## poly (ADP-ribose) polymerase family, member 14 (PARP14) in Sus scrofa

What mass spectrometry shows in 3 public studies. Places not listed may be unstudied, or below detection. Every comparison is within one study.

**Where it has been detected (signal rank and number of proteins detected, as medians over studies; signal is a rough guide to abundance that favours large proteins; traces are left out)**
• proximal colon; #1800 of 3500 (1 study)
• jejunum; #2400 of 3500 (1 study)
• right atrium; #3200 of 5200 (1 study)
• left ventricle; #3100 of 5000 (1 study)
• left atrium; #3300 of 5200 (1 study)
• right ventricle; #3200 of 5000 (1 study)
• endometrium; #3500 of 5100 (1 study)